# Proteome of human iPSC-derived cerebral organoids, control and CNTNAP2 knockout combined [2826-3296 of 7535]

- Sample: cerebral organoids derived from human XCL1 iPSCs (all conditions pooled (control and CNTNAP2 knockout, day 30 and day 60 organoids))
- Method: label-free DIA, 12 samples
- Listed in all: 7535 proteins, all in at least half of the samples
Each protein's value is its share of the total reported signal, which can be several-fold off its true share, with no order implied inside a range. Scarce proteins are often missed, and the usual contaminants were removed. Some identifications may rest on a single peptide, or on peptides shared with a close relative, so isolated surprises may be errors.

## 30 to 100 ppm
Gene name	Description
AAK1	AP2-associated protein kinase 1
ABR	Active breakpoint cluster region-related protein
ACADSB	Short/branched chain specific acyl-CoA dehydrogenase, mitochondrial
ACTR3B	Actin-related protein 3B
ADGRG1	Adhesion G-protein coupled receptor G1
AHCTF1	Protein ELYS
ANKS1A	Ankyrin repeat and SAM domain-containing protein 1A
ARFGAP3	ADP-ribosylation factor GTPase-activating protein 3
ARHGAP17	Rho GTPase-activating protein 17
ATL1	Atlastin-1
ATL2	Atlastin-2
BPGM	Bisphosphoglycerate mutase
CA14	Carbonic anhydrase 14
CBLL1	E3 ubiquitin-protein ligase Hakai
CEP41	Centrosomal protein of 41 kDa
CMIP	C-Maf-inducing protein
COG7	Conserved oligomeric Golgi complex subunit 7
COMMD1	COMM domain-containing protein 1
CPOX	Oxygen-dependent coproporphyrinogen-III oxidase, mitochondrial
DHX36	ATP-dependent DNA/RNA helicase DHX36
DIS3	Exosome complex exonuclease RRP44
DMD	Dystrophin
DNAJC10	DnaJ homolog subfamily C member 10
DNM1	Dynamin-1
DST	Dystonin
ELP3	Elongator complex protein 3
ENDOD1	Endonuclease domain-containing 1 protein
EPHX1	Epoxide hydrolase 1
ERMP1	Endoplasmic reticulum metallopeptidase 1
FAM114A1	Protein NOXP20
FAM50B	Protein FAM50B
FDXR	NADPH:adrenodoxin oxidoreductase, mitochondrial
FECH	Ferrochelatase, mitochondrial
FNDC3A	Fibronectin type-III domain-containing protein 3A
GALNT2	Polypeptide N-acetylgalactosaminyltransferase 2
GIGYF2	GRB10-interacting GYF protein 2
GLIPR2	Golgi-associated plant pathogenesis-related protein 1
GNAZ	Guanine nucleotide-binding protein G(z) subunit alpha
GOLGA3	Golgin subfamily A member 3
GRSF1	G-rich sequence factor 1
GSPT2	Eukaryotic peptide chain release factor GTP-binding subunit ERF3B
GTF3C2	General transcription factor 3C polypeptide 2
GYG1	Glycogenin-1
HIGD1A	HIG1 domain family member 1A, mitochondrial
HSD17B8	(3R)-3-hydroxyacyl-CoA dehydrogenase
HSPA13	Heat shock 70 kDa protein 13
IGFBP5	Insulin-like growth factor-binding protein 5
KAT8	Histone acetyltransferase KAT8
KIF23	Kinesin-like protein KIF23
LDB1	LIM domain-binding protein 1
LIMK1	LIM domain kinase 1
MAP2K4	Dual specificity mitogen-activated protein kinase kinase 4
MMUT	Methylmalonyl-CoA mutase, mitochondrial
MOV10	Helicase MOV-10
MPDZ	Multiple PDZ domain protein
MPPED2	Metallophosphoesterase MPPED2
MRPL22	Large ribosomal subunit protein uL22m
MRPL24	Large ribosomal subunit protein uL24m
MRPL47	Large ribosomal subunit protein uL29m
MRPS22	Small ribosomal subunit protein mS22
MT-ATP6	ATP synthase F(0) complex subunit a
MYO1C	Unconventional myosin-Ic
NAA10	N-alpha-acetyltransferase 10
NAT14	Probable N-acetyltransferase 14
NCAPD2	Condensin complex subunit 1
NCBP3	Nuclear cap-binding protein subunit 3
NDRG3	Protein NDRG3
NDUFB4	NADH dehydrogenase [ubiquinone] 1 beta subcomplex subunit 4
NIPBL	Nipped-B-like protein
NOSTRIN	Nostrin
NQO1	NAD(P)H dehydrogenase [quinone] 1
NRCAM	Neuronal cell adhesion molecule
NRF1	Nuclear respiratory factor 1
NUDT2	Bis(5'-nucleosyl)-tetraphosphatase [asymmetrical]
NUDT4	Diphosphoinositol polyphosphate phosphohydrolase 2
NUDT9	ADP-ribose pyrophosphatase, mitochondrial
NUP153	Nuclear pore complex protein Nup153
NUP188	Nucleoporin NUP188
PAK4	Serine/threonine-protein kinase PAK 4
PBK	Lymphokine-activated killer T-cell-originated protein kinase
PCID2	PCI domain-containing protein 2
PCYT1A	Choline-phosphate cytidylyltransferase A
PDLIM3	PDZ and LIM domain protein 3
PDLIM7	PDZ and LIM domain protein 7
PEX5	Peroxisomal targeting signal 1 receptor
PHF2	Lysine-specific demethylase PHF2
PIGS	GPI-anchor transamidase component PIGS
PLXNA1	Plexin-A1
PMPCA	Mitochondrial-processing peptidase subunit alpha
PPIP5K2	Inositol hexakisphosphate and diphosphoinositol-pentakisphosphate kinase 2
PPP3R1	Calcineurin subunit B type 1
PXN	Paxillin
RAB3C	Ras-related protein Rab-3C
RABGGTA	Geranylgeranyl transferase type-2 subunit alpha
RALGAPB	Ral GTPase-activating protein subunit beta
RASA1	Ras GTPase-activating protein 1
RBM28	RNA-binding protein 28
RBM34	RNA-binding protein 34
RBM5	RNA-binding protein 5
RCN3	Reticulocalbin-3
REXO2	Oligoribonuclease, mitochondrial
RPL7L1	Ribosomal protein uL30-like
RWDD1	RWD domain-containing protein 1
S100A4	Protein S100-A4
SAMHD1	Deoxynucleoside triphosphate triphosphohydrolase SAMHD1
SAP130	Histone deacetylase complex subunit SAP130
SFXN2	Sideroflexin-2
SLC4A8	Electroneutral sodium bicarbonate exchanger 1
SMAD2	Mothers against decapentaplegic homolog 2
SMNDC1	Survival of motor neuron-related-splicing factor 30
SMPD4	Sphingomyelin phosphodiesterase 4
SMYD3	Histone-lysine N-methyltransferase SMYD3
SNAP29	Synaptosomal-associated protein 29
SORBS2	Sorbin and SH3 domain-containing protein 2
SPAST	Spastin
STOM	Stomatin
STRIP1	Striatin-interacting protein 1
SULF1	Extracellular sulfatase Sulf-1
SV2A	Synaptic vesicle glycoprotein 2A
SYNJ2BP	Synaptojanin-2-binding protein
SYPL1	Synaptophysin-like protein 1
TAB1	TGF-beta-activated kinase 1 and MAP3K7-binding protein 1
TASOR	Protein TASOR
TBCC	Tubulin-specific chaperone C
TBL3	Transducin beta-like protein 3
TBR1	T-box brain protein 1
TBRG4	FAST kinase domain-containing protein 4
THOC6	THO complex subunit 6
TM7SF2	Delta(14)-sterol reductase TM7SF2
TMEM165	Putative divalent cation/proton antiporter TMEM165
TMEM167A	Protein kish-A
TMEM230	Transmembrane protein 230
TPBG	Trophoblast glycoprotein
TRIP10	Cdc42-interacting protein 4
TRIP13	Pachytene checkpoint protein 2 homolog
TRMT10C	tRNA methyltransferase 10 homolog C
TRNT1	CCA tRNA nucleotidyltransferase 1, mitochondrial
TTC38	Tetratricopeptide repeat protein 38
UBAC1	Ubiquitin-associated domain-containing protein 1
UBE2G1	Ubiquitin-conjugating enzyme E2 G1
UBXN4	UBX domain-containing protein 4
UTP18	U3 small nucleolar RNA-associated protein 18 homolog
VMP1	Vacuole membrane protein 1
VPS11	Vacuolar protein sorting-associated protein 11 homolog
VPS13A	Intermembrane lipid transfer protein VPS13A
VPS36	Vacuolar protein-sorting-associated protein 36
VTI1B	Vesicle transport through interaction with t-SNAREs homolog 1B
WDR11	WD repeat-containing protein 11
WDR48	WD repeat-containing protein 48
ZMYM3	Zinc finger MYM-type protein 3

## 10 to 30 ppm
Gene	Name
AAMP	Angio-associated migratory cell protein
AASS	Alpha-aminoadipic semialdehyde synthase, mitochondrial
ABHD11	sn-1-specific diacylglycerol lipase ABHD11
ACAA1	3-ketoacyl-CoA thiolase, peroxisomal
ACTL6B	Actin-like protein 6B
AGO2	Protein argonaute-2
AGPAT1	1-acyl-sn-glycerol-3-phosphate acyltransferase alpha
AHCYL2	Adenosylhomocysteinase 3
AKAP17A	A-kinase anchor protein 17A
AKT1	RAC-alpha serine/threonine-protein kinase
ALG2	Alpha-1,3/1,6-mannosyltransferase ALG2
AMER2	APC membrane recruitment protein 2
AMPH	Amphiphysin
AMT	Aminomethyltransferase, mitochondrial
AP1S2	AP-1 complex subunit sigma-2
APIP	Methylthioribulose-1-phosphate dehydratase
APOOL	MICOS complex subunit MIC27
APP	Amyloid-beta precursor protein
APPL2	DCC-interacting protein 13-beta
AQP1	Aquaporin-1
ARFIP1	Arfaptin-1
ARMCX1	Armadillo repeat-containing X-linked protein 1
ARPC1B	Actin-related protein 2/3 complex subunit 1B
ASL	Argininosuccinate lyase
ASPSCR1	Tether containing UBX domain for GLUT4
ASRGL1	Isoaspartyl peptidase/L-asparaginase
ATE1	Arginyl-tRNA--protein transferase 1
ATG5	Autophagy protein 5
ATG7	Ubiquitin-like modifier-activating enzyme ATG7
ATM	Serine-protein kinase ATM
ATP1B2	Sodium/potassium-transporting ATPase subunit beta-2
ATXN3	Ataxin-3
AVL9	Late secretory pathway protein AVL9 homolog
B4GAT1	Beta-1,4-glucuronyltransferase 1
BANP	Protein BANP
BCR	Breakpoint cluster region protein
BNIP1	Vesicle transport protein SEC20
BRIX1	Ribosome biogenesis protein BRX1 homolog
C1orf198	Uncharacterized protein C1orf198
C5orf51	
CAMSAP1	Calmodulin-regulated spectrin-associated protein 1
CAND2	Cullin-associated NEDD8-dissociated protein 2
CAPNS1	Calpain small subunit 1
CARS2	Probable cysteine--tRNA ligase, mitochondrial
CAST	Calpastatin
CBX8	Chromobox protein homolog 8
CCDC22	Coiled-coil domain-containing protein 22
CCDC50	Coiled-coil domain-containing protein 50
CCDC9	Coiled-coil domain-containing protein 9
CCNL1	Cyclin-L1
CDH4	Cadherin-4
CDK6	Cyclin-dependent kinase 6
CDKN2AIP	CDKN2A-interacting protein
CEBPZ	CCAAT/enhancer-binding protein zeta
CEP97	Centrosomal protein of 97 kDa
CHCHD6	MICOS complex subunit MIC25
Chkb	
CLPB	Mitochondrial disaggregase
CNOT3	CCR4-NOT transcription complex subunit 3
COG4	Conserved oligomeric Golgi complex subunit 4
COG5	Conserved oligomeric Golgi complex subunit 5
COX6B1	Cytochrome c oxidase subunit 6B1
CPSF2	Cleavage and polyadenylation specificity factor subunit 2
CRNKL1	Crooked neck-like protein 1
CSNK1E	Casein kinase I isoform epsilon
CTCF	Transcriptional repressor CTCF
CTSZ	Cathepsin Z
DAP	Death-associated protein 1
DBR1	Lariat debranching enzyme
DBT	Lipoamide acyltransferase component of branched-chain alpha-keto acid dehydrogenase complex, mitochondrial
DDX39A	ATP-dependent RNA helicase DDX39A
DDX47	Probable ATP-dependent RNA helicase DDX47
DHPS	Deoxyhypusine synthase
DHTKD1	2-oxoadipate dehydrogenase complex component E1
DIP2B	Disco-interacting protein 2 homolog B
DNAJB2	DnaJ homolog subfamily B member 2
DNAJC5	DnaJ homolog subfamily C member 5
DNM3	Dynamin-3
DOCK1	Dedicator of cytokinesis protein 1
DOCK9	Dedicator of cytokinesis protein 9
DPCD	Protein DPCD
DVL3	Segment polarity protein dishevelled homolog DVL-3
ECHDC1	Ethylmalonyl-CoA decarboxylase
EDC3	Enhancer of mRNA-decapping protein 3
EDIL3	EGF-like repeat and discoidin I-like domain-containing protein 3
EI24	Etoposide-induced protein 2.4 homolog
EIF2B2	Translation initiation factor eIF2B subunit beta
EIPR1	EARP and GARP complex-interacting protein 1
ELAC2	Zinc phosphodiesterase ELAC protein 2
ELP6	Elongator complex protein 6
EMC4	ER membrane protein complex subunit 4
EPB41L5	Band 4.1-like protein 5
EPN1	Epsin-1
ESYT2	Extended synaptotagmin-2
EXOC1	Exocyst complex component 1
EXOSC7	Exosome complex component RRP42
EXOSC9	Exosome complex component RRP45
FAM120B	Constitutive coactivator of peroxisome proliferator-activated receptor gamma
FAM136A	Protein FAM136A
FAM169A	Soluble lamin-associated protein of 75 kDa
FNTA	Protein farnesyltransferase/geranylgeranyltransferase type-1 subunit alpha
FOXRED1	FAD-dependent oxidoreductase domain-containing protein 1
FSD1L	FSD1-like protein
GABARAP	Gamma-aminobutyric acid receptor-associated protein
GABARAPL1	Gamma-aminobutyric acid receptor-associated protein-like 1
GADD45GIP1	Large ribosomal subunit protein mL64
GAN	Gigaxonin
GIPC1	PDZ domain-containing protein GIPC1
GLRX	Glutaredoxin-1
GOLIM4	Golgi integral membrane protein 4
GOLM2	Protein GOLM2
GOSR1	Golgi SNAP receptor complex member 1
GTF3C1	General transcription factor 3C polypeptide 1
HDHD2	Haloacid dehalogenase-like hydrolase domain-containing protein 2
HECTD4	Probable E3 ubiquitin-protein ligase HECTD4
HEXIM1	Protein HEXIM1
HLCS	Biotin--protein ligase
HMGCL	Hydroxymethylglutaryl-CoA lyase, mitochondrial
HSD17B11	Estradiol 17-beta-dehydrogenase 11
HSP90AA4P	Putative heat shock protein HSP 90-alpha A4
HSPA14	Heat shock 70 kDa protein 14
HSPB11	
HTT	Huntingtin
IAH1	Isoamyl acetate-hydrolyzing esterase 1 homolog
IDH3B	Isocitrate dehydrogenase [NAD] subunit beta, mitochondrial
IFIT5	Interferon-induced protein with tetratricopeptide repeats 5
IGBP1	Immunoglobulin-binding protein 1
IGFBPL1	Insulin-like growth factor-binding protein-like 1
IKBIP	Inhibitor of nuclear factor kappa-B kinase-interacting protein
IRF2BP2	Interferon regulatory factor 2-binding protein 2
ISCA2	Iron-sulfur cluster assembly 2 homolog, mitochondrial
ISG15	Ubiquitin-like protein ISG15
KHDRBS2	KH domain-containing, RNA-binding, signal transduction-associated protein 2
KIDINS220	Kinase D-interacting substrate of 220 kDa
KIF21B	Kinesin-like protein KIF21B
KYAT1	Kynurenine--oxoglutarate transaminase 1
L1	
LACTB	Serine beta-lactamase-like protein LACTB, mitochondrial
LAGE3	EKC/KEOPS complex subunit LAGE3
LARP7	La-related protein 7
LHFPL4	LHFPL tetraspan subfamily member 4 protein
LHPP	Phospholysine phosphohistidine inorganic pyrophosphate phosphatase
LIN28A	Protein lin-28 homolog A
LIN7A	Protein lin-7 homolog A
LINGO1	Leucine-rich repeat and immunoglobulin-like domain-containing nogo receptor-interacting protein 1
LPCAT1	Lysophosphatidylcholine acyltransferase 1
LPCAT2	Lysophosphatidylcholine acyltransferase 2
LSM1	U6 snRNA-associated Sm-like protein LSm1
LUC7L	Putative RNA-binding protein Luc7-like 1
MAGED1	Melanoma-associated antigen D1
MAK16	Protein MAK16 homolog
MAN2B1	Lysosomal alpha-mannosidase
MAOA	Amine oxidase [flavin-containing] A
MAP7D3	MAP7 domain-containing protein 3
MAPK14	Mitogen-activated protein kinase 14
MARCHF5	E3 ubiquitin-protein ligase MARCHF5
MED1	Mediator of RNA polymerase II transcription subunit 1
MED23	Mediator of RNA polymerase II transcription subunit 23
MED25	Mediator of RNA polymerase II transcription subunit 25
MIA3	Transport and Golgi organization protein 1 homolog
MINDY3	Ubiquitin carboxyl-terminal hydrolase MINDY-3
MIX23	Protein MIX23
MPP6	
MRE11	Double-strand break repair protein MRE11
MRPL1	Large ribosomal subunit protein uL1m
MRPL2	Large ribosomal subunit protein uL2m
MRPL21	Large ribosomal subunit protein bL21m
MRPS16	Small ribosomal subunit protein bS16m
MRPS26	Small ribosomal subunit protein mS26
MT-CO1	Cytochrome c oxidase subunit 1
MT-ND4	NADH-ubiquinone oxidoreductase chain 4
MTFR1L	Mitochondrial fission regulator 1-like
MTHFD1L	Monofunctional C1-tetrahydrofolate synthase, mitochondrial
MYADM	Myeloid-associated differentiation marker
MYOF	Myoferlin
NCAPH	Condensin complex subunit 2
NDUFA11	NADH dehydrogenase [ubiquinone] 1 alpha subcomplex subunit 11
NDUFA6	NADH dehydrogenase [ubiquinone] 1 alpha subcomplex subunit 6
NEB	Nebulin
NECAP2	Adaptin ear-binding coat-associated protein 2
NECTIN1	Nectin-1
NFIB	Nuclear factor 1 B-type
NKRF	NF-kappa-B-repressing factor
NMNAT1	Nicotinamide/nicotinic acid mononucleotide adenylyltransferase 1
NOL11	Nucleolar protein 11
NOL6	Nucleolar protein 6
NOSIP	Nitric oxide synthase-interacting protein
NPM3	Nucleoplasmin-3
NTRK2	BDNF/NT-3 growth factors receptor
NUDT14	Uridine diphosphate glucose pyrophosphatase NUDT14
NUMB	Protein numb homolog
OCRL	Inositol polyphosphate 5-phosphatase OCRL
ODF2	Outer dense fiber protein 2
OPTN	Optineurin
OTUD6B	Deubiquitinase OTUD6B
OXR1	Oxidation resistance protein 1
PCBD2	Pterin-4-alpha-carbinolamine dehydratase 2
PCOLCE	Procollagen C-endopeptidase enhancer 1
PDCD11	Protein RRP5 homolog
PDE4DIP	Myomegalin
PDK1	[Pyruvate dehydrogenase (acetyl-transferring)] kinase isozyme 1, mitochondrial
PDLIM1	PDZ and LIM domain protein 1
PDLIM4	PDZ and LIM domain protein 4
PGGT1B	Geranylgeranyl transferase type-1 subunit beta
PHKA2	Phosphorylase b kinase regulatory subunit alpha, liver isoform
PI4KA	Phosphatidylinositol 4-kinase alpha
PIGK	GPI-anchor transamidase
PIK3C3	Phosphatidylinositol 3-kinase catalytic subunit type 3
PIP4K2A	Phosphatidylinositol 5-phosphate 4-kinase type-2 alpha
PIP4P1	Type 1 phosphatidylinositol 4,5-bisphosphate 4-phosphatase
PKP2	Plakophilin-2
PLEKHA5	Pleckstrin homology domain-containing family A member 5
PML	Protein PML
PNRC1	Proline-rich nuclear receptor coactivator 1
POLB	DNA polymerase beta
POLD3	DNA polymerase delta subunit 3
POLR1D	
POP5	Ribonuclease P/MRP protein subunit POP5
PPP1R2	Protein phosphatase inhibitor 2
PRPF4B	
PRRC2A	Protein PRRC2A
PUM2	Pumilio homolog 2
PWP1	Periodic tryptophan protein 1 homolog
QTRT2	Queuine tRNA-ribosyltransferase accessory subunit 2
RAB11B	Ras-related protein Rab-11B
RAB12	Ras-related protein Rab-12
RAB39B	Ras-related protein Rab-39B
RABGGTB	Geranylgeranyl transferase type-2 subunit beta
RACGAP1	Rac GTPase-activating protein 1
RAP1GAP2	Rap1 GTPase-activating protein 2
RBM15	RNA-binding protein 15
RBM15B	Putative RNA-binding protein 15B
RBM42	RNA-binding protein 42
RCOR1	REST corepressor 1
RPAP1	RNA polymerase II-associated protein 1
RPS6KB1	Ribosomal protein S6 kinase beta-1
SCARB1	Scavenger receptor class B member 1
SCO1	Protein SCO1 homolog, mitochondrial
SCRN2	Secernin-2
SCYL2	SCY1-like protein 2
SDC3	Syndecan-3
SEC61A2	Protein transport protein Sec61 subunit alpha isoform 2
SEPTIN8	Septin-8
SETD3	Actin-histidine N-methyltransferase
SLC1A5	Neutral amino acid transporter B(0)
SLC27A3	Long-chain fatty acid transport protein 3
SLC30A7	Zinc transporter 7
SLC30A9	Proton-coupled zinc antiporter SLC30A9, mitochondrial
SLC39A10	Zinc transporter ZIP10
SLIT1	Slit homolog 1 protein
SLIT2	Slit homolog 2 protein
SLIT3	Slit homolog 3 protein
SMARCD3	SWI/SNF-related matrix-associated actin-dependent regulator of chromatin subfamily D member 3
SMN1	Survival motor neuron protein
SMURF1	E3 ubiquitin-protein ligase SMURF1
SNX15	Sorting nexin-15
SNX4	Sorting nexin-4
SNX9	Sorting nexin-9
SORBS1	Sorbin and SH3 domain-containing protein 1
SORBS3	Vinexin
SOX3	Transcription factor SOX-3
SPAG7	Sperm-associated antigen 7
SPTLC1	Serine palmitoyltransferase 1
SRGAP2	SLIT-ROBO Rho GTPase-activating protein 2
SRPK2	SRSF protein kinase 2
SRPRA	Signal recognition particle receptor subunit alpha
STAMBP	STAM-binding protein
STK26	Serine/threonine-protein kinase 26
STRN4	Striatin-4
STX5	Syntaxin-5
STXBP3	Syntaxin-binding protein 3
SUMF2	Inactive C-alpha-formylglycine-generating enzyme 2
SUN1	SUN domain-containing protein 1
SUPT4H1	Transcription elongation factor SPT4
SYAP1	Synapse-associated protein 1
SYN1	Synapsin-1
SYVN1	E3 ubiquitin-protein ligase synoviolin
TAF7	Transcription initiation factor TFIID subunit 7
TBL2	Transducin beta-like protein 2
TCF3	Transcription factor E2-alpha
TENM4	Teneurin-4
TEX10	Testis-expressed protein 10
THOC3	THO complex subunit 3
TIMM17B	Mitochondrial import inner membrane translocase subunit Tim17-B
TMA7	Translation machinery-associated protein 7
TMEM126A	Transmembrane protein 126A
TMEM160	Transmembrane protein 160
TMEM245	Transmembrane protein 245
TMEM65	Transmembrane protein 65
TNFRSF10B	Tumor necrosis factor receptor superfamily member 10B
TNPO2	Transportin-2
TRAPPC8	Trafficking protein particle complex subunit 8
TRIM27	Zinc finger protein RFP
TRIO	Triple functional domain protein
TTYH1	Protein tweety homolog 1
UBAC2	Ubiquitin-associated domain-containing protein 2
UBAP2	Ubiquitin-associated protein 2
UBE2A	Ubiquitin-conjugating enzyme E2 A
UBE4A	Ubiquitin conjugation factor E4 A
UBE4B	Ubiquitin conjugation factor E4 B
UBLCP1	Ubiquitin-like domain-containing CTD phosphatase 1
UBR5	E3 ubiquitin-protein ligase UBR5
UCK2	Uridine-cytidine kinase 2
UNC45A	Protein unc-45 homolog A
URB2	Unhealthy ribosome biogenesis protein 2 homolog
USE1	Vesicle transport protein USE1
USP48	Ubiquitin carboxyl-terminal hydrolase 48
VCPIP1	Deubiquitinating protein VCPIP1
VIRMA	Protein virilizer homolog
VPS33A	Vacuolar protein sorting-associated protein 33A
VPS35L	VPS35 endosomal protein-sorting factor-like
VPS4B	Vacuolar protein sorting-associated protein 4B
VWA5A	von Willebrand factor A domain-containing protein 5A
WAPL	Wings apart-like protein homolog
WASHC5	WASH complex subunit 5
WBP4	WW domain-binding protein 4
WDFY1	WD repeat and FYVE domain-containing protein 1
WNT8B	Protein Wnt-8b
ZADH2	
ZNF521	Zinc finger protein 521
ZNF598	E3 ubiquitin-protein ligase ZNF598